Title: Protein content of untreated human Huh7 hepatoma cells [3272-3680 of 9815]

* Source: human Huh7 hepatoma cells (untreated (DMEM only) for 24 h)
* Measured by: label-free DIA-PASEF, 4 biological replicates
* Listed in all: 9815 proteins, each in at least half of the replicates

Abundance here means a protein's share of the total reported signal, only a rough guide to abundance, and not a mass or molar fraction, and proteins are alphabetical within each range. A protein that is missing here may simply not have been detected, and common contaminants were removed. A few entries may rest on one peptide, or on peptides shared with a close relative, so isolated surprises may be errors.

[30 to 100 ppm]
Gene	Protein
ABCD1	ATP-binding cassette sub-family D member 1
ABHD14B	Putative protein-lysine deacylase ABHD14B
ACAD10	Acyl-CoA dehydrogenase family member 10
ACOT8	Acyl-coenzyme A thioesterase 8
ACSS2	Acetyl-coenzyme A synthetase, cytoplasmic
ACTR10	Actin-related protein 10
ADAM9	Disintegrin and metalloproteinase domain-containing protein 9
AFG2A	ATPase family gene 2 protein homolog A
AGMAT	Guanidino acid hydrolase, mitochondrial
AJUBA	LIM domain-containing protein ajuba
AKAP17A	A-kinase anchor protein 17A
AKR7A2	Aflatoxin B1 aldehyde reductase member 2
ALDH6A1	Methylmalonate-semialdehyde/malonate-semialdehyde dehydrogenase [acylating], mitochondrial
ALG1	Chitobiosyldiphosphodolichol beta-mannosyltransferase
ANAPC5	Anaphase-promoting complex subunit 5
ANAPC7	Anaphase-promoting complex subunit 7
ANKRD52	Serine/threonine-protein phosphatase 6 regulatory ankyrin repeat subunit C
ANTXR2	Anthrax toxin receptor 2
ARHGAP35	Rho GTPase-activating protein 35
ARHGEF10L	Rho guanine nucleotide exchange factor 10-like protein
ARHGEF18	Rho guanine nucleotide exchange factor 18
ARHGEF40	Rho guanine nucleotide exchange factor 40
ARMC10	Armadillo repeat-containing protein 10
ARSB	Arylsulfatase B
AS3MT	Arsenite methyltransferase
ASL	Argininosuccinate lyase
ASRGL1	Isoaspartyl peptidase/L-asparaginase
ATG7	Ubiquitin-like modifier-activating enzyme ATG7
ATP2C1	Calcium-transporting ATPase type 2C member 1
ATP5F1E/ATP5F1EP2	ATP synthase F(1) complex subunit epsilon, mitochondrial
ATP6V1B1	V-type proton ATPase subunit B, kidney isoform
ATP6V1D	V-type proton ATPase subunit D
ATR	Serine/threonine-protein kinase ATR
BABAM2	BRISC and BRCA1-A complex member 2
BRD1	Bromodomain-containing protein 1
BRD8	Bromodomain-containing protein 8
C17orf75	Protein Njmu-R1
CAST	Calpastatin
CBX1	Chromobox protein homolog 1
CCDC12	Coiled-coil domain-containing protein 12
CCDC22	Coiled-coil domain-containing protein 22
CCDC88A	Girdin
CCNB1	G2/mitotic-specific cyclin-B1
CD59	CD59 glycoprotein
CD81	CD81 antigen
CDH6	Cadherin-6
CDK2AP1	Cyclin-dependent kinase 2-associated protein 1
CDK5RAP1	Mitochondrial tRNA methylthiotransferase CDK5RAP1
CDK6	Cyclin-dependent kinase 6
CDKN2A	Tumor suppressor ARF
CEBPA	CCAAT/enhancer-binding protein alpha
CERT1	Ceramide transfer protein
CFAP298	Cilia- and flagella-associated protein 298
CHCHD1	Small ribosomal subunit protein mS37
CHMP2B	Charged multivesicular body protein 2b
CHMP6	Charged multivesicular body protein 6
CHMP7	Charged multivesicular body protein 7
CKS1B	Cyclin-dependent kinases regulatory subunit 1
COBLL1	Cordon-bleu protein-like 1
COMMD6	COMM domain-containing protein 6
COX19	Cytochrome c oxidase assembly protein COX19
CREBBP	CREB-binding protein
CRIP1	Cysteine-rich protein 1
CTC1	CST complex subunit CTC1
CTSL	Procathepsin L
CWC15	Spliceosome-associated protein CWC15 homolog
DBR1	Lariat debranching enzyme
DBT	Lipoamide acyltransferase component of branched-chain alpha-keto acid dehydrogenase complex, mitochondrial
DCAF13	DDB1- and CUL4-associated factor 13
DCAF8	DDB1- and CUL4-associated factor 8
DCP1A	mRNA-decapping enzyme 1A
DCTN3	Dynactin subunit 3
DCTN6	Dynactin subunit 6
DDX10	Probable ATP-dependent RNA helicase DDX10
DDX51	ATP-dependent RNA helicase DDX51
DDX53	Probable ATP-dependent RNA helicase DDX53
DDX60L	Probable ATP-dependent RNA helicase DDX60-like
DGAT1	Diacylglycerol O-acyltransferase 1
DHX36	ATP-dependent DNA/RNA helicase DHX36
DLGAP5	Disks large-associated protein 5
DNAJB4	DnaJ homolog subfamily B member 4
DNAJB6	DnaJ homolog subfamily B member 6
DNAJC10	DnaJ homolog subfamily C member 10
DNAJC25	DnaJ homolog subfamily C member 25
DNPEP	Aspartyl aminopeptidase
DPF2	Zinc finger protein ubi-d4
DPM1	Dolichol-phosphate mannosyltransferase subunit 1
DRG2	Developmentally-regulated GTP-binding protein 2
DTD2	D-aminoacyl-tRNA deacylase 2
DUS3L	tRNA-dihydrouridine(47) synthase [NAD(P)(+)]-like
DZANK1	Double zinc ribbon and ankyrin repeat-containing protein 1
ECT2	Protein ECT2
EIF2D	Eukaryotic translation initiation factor 2D
EIF4G3	Eukaryotic translation initiation factor 4 gamma 3
EIPR1	EARP and GARP complex-interacting protein 1
ELP6	Elongator complex protein 6
EMC8	ER membrane protein complex subunit 8
ENO3	Beta-enolase
EOGT	EGF domain-specific O-linked N-acetylglucosamine transferase
EPB41	Protein 4.1
EPHB4	Ephrin type-B receptor 4
ERCC4	DNA repair endonuclease XPF
ERG28	Ergosterol biosynthetic protein 28 homolog
ERGIC2	Endoplasmic reticulum-Golgi intermediate compartment protein 2
ESRRA	Steroid hormone receptor ERR1
EXOC7	Exocyst complex component 7
F11R	Junctional adhesion molecule A
F8A1	40-kDa huntingtin-associated protein
FADS1	Acyl-CoA (8-3)-desaturase
FAF1	FAS-associated factor 1
FAHD2A	Oxaloacetate tautomerase FAHD2A, mitochondrial
FBXO2	F-box only protein 2
FKBP15	FK506-binding protein 15
FMR1	Fragile X messenger ribonucleoprotein 1
FNBP4	Formin-binding protein 4
FRS2	Fibroblast growth factor receptor substrate 2
FUCA2	Plasma alpha-L-fucosidase
FYTTD1	UAP56-interacting factor
GABARAPL1	Gamma-aminobutyric acid receptor-associated protein-like 1
GAS2L3	GAS2-like protein 3
GATC	Glutamyl-tRNA(Gln) amidotransferase subunit C, mitochondrial
GCC1	GRIP and coiled-coil domain-containing protein 1
GFM2	Ribosome-releasing factor 2, mitochondrial
GIT1	ARF GTPase-activating protein GIT1
GK2	Glycerol kinase 2
GNA12	Guanine nucleotide-binding protein subunit alpha-12
GNA13	Guanine nucleotide-binding protein subunit alpha-13
GOLGA1	Golgin subfamily A member 1
GOLGB1	Golgin subfamily B member 1
GOPC	Golgi-associated PDZ and coiled-coil motif-containing protein
GPD1L	Glycerol-3-phosphate dehydrogenase 1-like protein
GSTM1	Glutathione S-transferase Mu 1
GTF2E1	General transcription factor IIE subunit 1
GTF2F1	General transcription factor IIF subunit 1
GTPBP8	GTP-binding protein 8
GUSB	Beta-glucuronidase
GXYLT1	Glucoside xylosyltransferase 1
HDHD2	Haloacid dehalogenase-like hydrolase domain-containing protein 2
HIF1AN	Hypoxia-inducible factor 1-alpha inhibitor
HIRA	Protein HIRA
HMCES	Abasic site processing protein HMCES
HMG20A	High mobility group protein 20A
HMGCR	3-hydroxy-3-methylglutaryl-coenzyme A reductase
HSD17B7	3-keto-steroid reductase/17-beta-hydroxysteroid dehydrogenase 7
HSDL1	Inactive hydroxysteroid dehydrogenase-like protein 1
HTATSF1	17S U2 SnRNP complex component HTATSF1
ICMT	Protein-S-isoprenylcysteine O-methyltransferase
IFT27	Intraflagellar transport protein 27 homolog
INTS14	Integrator complex subunit 14
IRF2BP1	Interferon regulatory factor 2-binding protein 1
IRF2BP2	Interferon regulatory factor 2-binding protein 2
ISOC2	Isochorismatase domain-containing protein 2
ITFG1	T-cell immunomodulatory protein
ITGB4	Integrin beta-4
ITPR2	Inositol 1,4,5-trisphosphate-gated calcium channel ITPR2
ITSN2	Intersectin-2
IVNS1ABP	Influenza virus NS1A-binding protein
KIF2C	Kinesin-like protein KIF2C
KIF4A	Chromosome-associated kinesin KIF4A
KIFC1	Kinesin-like protein KIFC1
KIN	DNA/RNA-binding protein KIN17
KLHDC8B	Kelch domain-containing protein 8B
KNSTRN	Small kinetochore-associated protein
LANCL2	LanC-like protein 2
LEO1	RNA polymerase-associated protein LEO1
LGALSL	Galectin-related protein
LHPP	Phospholysine phosphohistidine inorganic pyrophosphate phosphatase
LNPEP	Leucyl-cystinyl aminopeptidase
LPIN2	Phosphatidate phosphatase LPIN2
LSG1	Large subunit GTPase 1 homolog
LSM4	U6 snRNA-associated Sm-like protein LSm4
MAN1B1	Endoplasmic reticulum mannosyl-oligosaccharide 1,2-alpha-mannosidase
MANBA	Beta-mannosidase
MAPK8	Mitogen-activated protein kinase 8
MAPKAP1	Target of rapamycin complex 2 subunit MAPKAP1
MBNL3	Muscleblind-like protein 3
MCCC1	Methylcrotonoyl-CoA carboxylase subunit alpha, mitochondrial
MCRIP1	Mapk-regulated corepressor-interacting protein 1
MDGA1	MAM domain-containing glycosylphosphatidylinositol anchor protein 1
MED12	Mediator of RNA polymerase II transcription subunit 12
MED17	Mediator of RNA polymerase II transcription subunit 17
MED19	Mediator of RNA polymerase II transcription subunit 19
MED24	Mediator of RNA polymerase II transcription subunit 24
MGAT2	Alpha-1,6-mannosyl-glycoprotein 2-beta-N-acetylglucosaminyltransferase
MGME1	Mitochondrial genome maintenance exonuclease 1
MIPEP	Mitochondrial intermediate peptidase
MKLN1	Muskelin
MMUT	Methylmalonyl-CoA mutase, mitochondrial
MOCS2	Molybdopterin synthase catalytic subunit
MORF4L2	Mortality factor 4-like protein 2
MPRIP	Myosin phosphatase Rho-interacting protein
MRE11	Double-strand break repair protein MRE11
MRGBP	MRG/MORF4L-binding protein
MRPL21	Large ribosomal subunit protein bL21m
MRPL30	Large ribosomal subunit protein uL30m
MRPL33	Large ribosomal subunit protein bL33m
MRPL38	Large ribosomal subunit protein mL38
MRPL54	Large ribosomal subunit protein mL54
MRPL57	Large ribosomal subunit protein mL63
MRPS18A	Large ribosomal subunit protein mL66
MRPS18C	Small ribosomal subunit protein bS18m
MRPS26	Small ribosomal subunit protein mS26
MRPS6	Small ribosomal subunit protein bS6m
MTRES1	Mitochondrial transcription rescue factor 1
MYL9	Myosin regulatory light polypeptide 9
NAA40	N-alpha-acetyltransferase 40
NACC1	Nucleus accumbens-associated protein 1
NCALD	Neurocalcin-delta
NCDN	Neurochondrin
NCK2	Cytoplasmic protein NCK2
NDFIP1	NEDD4 family-interacting protein 1
NDUFA7	NADH dehydrogenase [ubiquinone] 1 alpha subcomplex subunit 7
NDUFAF4	NADH dehydrogenase [ubiquinone] 1 alpha subcomplex assembly factor 4
NDUFB1	NADH dehydrogenase [ubiquinone] 1 beta subcomplex subunit 1
NDUFC2	NADH dehydrogenase [ubiquinone] 1 subunit C2
NECAP2	Adaptin ear-binding coat-associated protein 2
NEMF	Ribosome quality control complex subunit NEMF
NFKB1	Nuclear factor NF-kappa-B p105 subunit
NGDN	Neuroguidin
NHERF2	Na(+)/H(+) exchange regulatory cofactor NHE-RF2
NHLRC2	NHL repeat-containing protein 2
NIPBL	Nipped-B-like protein
NKX2-8/NKX2-2	Homeobox protein Nkx-2.8
NMD3	60S ribosomal export protein NMD3
NME3	Nucleoside diphosphate kinase 3
NOL7	U3 small nucleolar RNA-associated protein NOL7
NPC2	NPC intracellular cholesterol transporter 2
NPR2	Atrial natriuretic peptide receptor 2
NR5A2	Nuclear receptor subfamily 5 group A member 2
NRAS	GTPase NRas
NSUN6	tRNA (cytosine(72)-C(5))-methyltransferase NSUN6
NT5C	5'(3')-deoxyribonucleotidase, cytosolic type
NUB1	NEDD8 ultimate buster 1
NUCKS1	Nuclear ubiquitous casein and cyclin-dependent kinase substrate 1
NUDT15	Nucleotide triphosphate diphosphatase NUDT15
NUDT16	U8 snoRNA-decapping enzyme
ORMDL2	ORM1-like protein 2
OSBPL11	Oxysterol-binding protein-related protein 11
OVCA2	Esterase OVCA2
PAK4	Serine/threonine-protein kinase PAK 4
PAM16	Mitochondrial import inner membrane translocase subunit TIM16
PARN	Poly(A)-specific ribonuclease PARN
PAXBP1	PAX3- and PAX7-binding protein 1
PCBP3	Poly(rC)-binding protein 3
PCCB	Propionyl-CoA carboxylase beta chain, mitochondrial
PDE6D	Retinal rod rhodopsin-sensitive cGMP 3',5'-cyclic phosphodiesterase subunit delta
PDLIM3	PDZ and LIM domain protein 3
PDPR	Pyruvate dehydrogenase phosphatase regulatory subunit, mitochondrial
PDZK1	Na(+)/H(+) exchange regulatory cofactor NHE-RF3
PET100	Protein PET100 homolog, mitochondrial
PEX13	Peroxisomal membrane protein PEX13
PEX3	Peroxisomal biogenesis factor 3
PGM2L1	Glucose 1,6-bisphosphate synthase
PGPEP1	Pyroglutamyl-peptidase 1
PHF10	PHD finger protein 10
PHF6	PHD finger protein 6
PHIP	PH-interacting protein
PHYHIP	Phytanoyl-CoA hydroxylase-interacting protein
PI4K2B	Phosphatidylinositol 4-kinase type 2-beta
PIK3AP1	Phosphoinositide 3-kinase adapter protein 1
PKIB	cAMP-dependent protein kinase inhibitor beta
PLEKHA5	Pleckstrin homology domain-containing family A member 5
PM20D2	Xaa-Arg dipeptidase
POGLUT3	Protein O-glucosyltransferase 3
POLA2	DNA polymerase alpha subunit B
POLB	DNA polymerase beta
POLR2L	DNA-directed RNA polymerases I, II, and III subunit RPABC5
POLRMT	DNA-directed RNA polymerase, mitochondrial
POTEF	POTE ankyrin domain family member F
PPFIBP1	Liprin-beta-1
PPIP5K2	Inositol hexakisphosphate and diphosphoinositol-pentakisphosphate kinase 2
PPP1R2	Protein phosphatase inhibitor 2
PPP2R5E	Serine/threonine-protein phosphatase 2A 56 kDa regulatory subunit epsilon isoform
PPP6R1	Serine/threonine-protein phosphatase 6 regulatory subunit 1
PPT2	Lysosomal thioesterase PPT2
PRAMEF20	PRAME family member 20
PRKACA	cAMP-dependent protein kinase catalytic subunit alpha
PRP4K	Serine/threonine-protein kinase PRP4 homolog
PRTFDC1	Phosphoribosyltransferase domain-containing protein 1
PTAR1	Protein prenyltransferase alpha subunit repeat-containing protein 1
PTCD1	Pentatricopeptide repeat-containing protein 1, mitochondrial
PTPRA	Receptor-type tyrosine-protein phosphatase alpha
PURA	Transcriptional activator protein Pur-alpha
PUS1	Pseudouridylate synthase 1 homolog
PYCR3	Pyrroline-5-carboxylate reductase 3
QRSL1	Glutamyl-tRNA(Gln) amidotransferase subunit A, mitochondrial
RAB13	Ras-related protein Rab-13
RAD21	Double-strand-break repair protein rad21 homolog
RAD50	DNA repair protein RAD50
RAD51AP1	RAD51-associated protein 1
RAD9A	Cell cycle checkpoint control protein RAD9A
RANBP10	Ran-binding protein 10
RBBP6	E3 ubiquitin-protein ligase RBBP6
RBM27	RNA-binding protein 27
RBM42	RNA-binding protein 42
RBM47	RNA-binding protein 47
RBX1	E3 ubiquitin-protein ligase RBX1
RCC1L	RCC1-like G exchanging factor-like protein
RFC1	Replication factor C subunit 1
RFC5	Replication factor C subunit 5
RGN	Regucalcin
RHPN2	Rhophilin-2
RICTOR	Rapamycin-insensitive companion of mTOR
RIOX2	Ribosomal oxygenase 2
RNF149	E3 ubiquitin-protein ligase RNF149
RNF40	E3 ubiquitin-protein ligase BRE1B
RPP30	Ribonuclease P protein subunit p30
RPS6KA1	Ribosomal protein S6 kinase alpha-1
RPS6KB2	Ribosomal protein S6 kinase beta-2
RRP8	Ribosomal RNA-processing protein 8
SACM1L	Phosphatidylinositol-3-phosphatase SAC1
SDCBP	Syntenin-1
SDHAF2	Succinate dehydrogenase assembly factor 2, mitochondrial
SDHAF4	Succinate dehydrogenase assembly factor 4, mitochondrial
SEC24B	Protein transport protein Sec24B
SELENOO	Protein adenylyltransferase SelO, mitochondrial
SELENOT	Thioredoxin reductase-like selenoprotein T
SEPTIN10	Septin-10
SERPINB7	Serpin B7
SH3BGRL2	SH3 domain-binding glutamic acid-rich-like protein 2
SH3BP5L	SH3 domain-binding protein 5-like
SIK3	Serine/threonine-protein kinase SIK3
SIL1	Nucleotide exchange factor SIL1
SIRT5	NAD-dependent protein deacylase sirtuin-5, mitochondrial
SKIC2	Superkiller complex protein 2
SLC31A1	High affinity copper uptake protein 1
SLC35A4	SLC35A4 upstream open reading frame protein
SLC35E1	Solute carrier family 35 member E1
SLC4A2	Anion exchange protein 2
SLX9	Ribosome biogenesis protein SLX9 homolog
SMAD4	Mothers against decapentaplegic homolog 4
SMARCD2	SWI/SNF-related matrix-associated actin-dependent regulator of chromatin subfamily D member 2
SMARCD3	SWI/SNF-related matrix-associated actin-dependent regulator of chromatin subfamily D member 3
SMIM15	Small integral membrane protein 15
SMPDL3A	Cyclic GMP-AMP phosphodiesterase SMPDL3A
SNAP25	Synaptosomal-associated protein 25
SNX27	Sorting nexin-27
SPAG1	Sperm-associated antigen 1
SPC24	Kinetochore protein Spc24
SRC	Proto-oncogene tyrosine-protein kinase Src
SRSF4	Serine/arginine-rich splicing factor 4
STAG2	Cohesin subunit SA-2
STARD10	START domain-containing protein 10
STIM2	Stromal interaction molecule 2
STK26	Serine/threonine-protein kinase 26
STRIP1	Striatin-interacting protein 1
STRN	Striatin
STX4	Syntaxin-4
STX8	Syntaxin-8
SUGP1	SURP and G-patch domain-containing protein 1
SUN1	SUN domain-containing protein 1
SUN2	SUN domain-containing protein 2
SUSD2	Sushi domain-containing protein 2
SWAP70	Switch-associated protein 70
SYNM	Synemin
TAF12	Transcription initiation factor TFIID subunit 12
TAF4	Transcription initiation factor TFIID subunit 4
TANC1	Protein TANC1
TARBP1	tRNA (guanosine(18)-2'-O)-methyltransferase TARBP1
TBC1D19	TBC1 domain family member 19
TBCEL	Tubulin-specific chaperone cofactor E-like protein
TERF2	Telomeric repeat-binding factor 2
TESC	Calcineurin B homologous protein 3
THUMPD3	tRNA (guanine(6)-N(2))-methyltransferase THUMP3
TIMM9	Mitochondrial import inner membrane translocase subunit Tim9
TMBIM6	Bax inhibitor 1
TMEM161A	Transmembrane protein 161A
TMEM258	Dolichyl-diphosphooligosaccharide--protein glycosyltransferase subunit TMEM258
TMX4	Thioredoxin-related transmembrane protein 4
TNFAIP2	Tumor necrosis factor alpha-induced protein 2
TNFRSF21	Tumor necrosis factor receptor superfamily member 21
TOE1	Target of EGR1 protein 1
TOX4	TOX high mobility group box family member 4
TRAPPC4	Trafficking protein particle complex subunit 4
TRIM25	E3 ubiquitin/ISG15 ligase TRIM25
TSPAN14	Tetraspanin-14
TTC33	Tetratricopeptide repeat protein 33
TTC9C	Tetratricopeptide repeat protein 9C
TUBE1	Tubulin epsilon chain
TUBG1	Tubulin gamma-1 chain
TUBGCP2	Gamma-tubulin complex component 2
TXLNG	Gamma-taxilin
TXNDC15	Thioredoxin domain-containing protein 15
UAP1	UDP-N-acetylhexosamine pyrophosphorylase
UBE2D3	Ubiquitin-conjugating enzyme E2 D3
UBE2E1	Ubiquitin-conjugating enzyme E2 E1
UBE2E3/UBE2E2	Ubiquitin-conjugating enzyme E2 E3
UBP1	Upstream-binding protein 1
UNG	Uracil-DNA glycosylase
UPF2	Regulator of nonsense transcripts 2
UQCC1	Ubiquinol-cytochrome c reductase complex assembly factor 1
UQCRH	Cytochrome b-c1 complex subunit 6, mitochondrial
USP15	Ubiquitin carboxyl-terminal hydrolase 15
UTP18	U3 small nucleolar RNA-associated protein 18 homolog
UTP6	U3 small nucleolar RNA-associated protein 6 homolog
VPS25	Vacuolar protein-sorting-associated protein 25
VPS33A	Vacuolar protein sorting-associated protein 33A
VPS33B	Vacuolar protein sorting-associated protein 33B
VPS37C	Vacuolar protein sorting-associated protein 37C
WDR70	WD repeat-containing protein 70
WDTC1	WD and tetratricopeptide repeats protein 1
WIPF2	WAS/WASL-interacting protein family member 2
XPO4	Exportin-4
ZCCHC3	Zinc finger CCHC domain-containing protein 3
ZGPAT	Zinc finger CCCH-type with G patch domain-containing protein
ZNF593	Zinc finger protein 593
ZNF652	Zinc finger protein 652
ZNHIT3	Zinc finger HIT domain-containing protein 3
ZWILCH	Protein zwilch homolog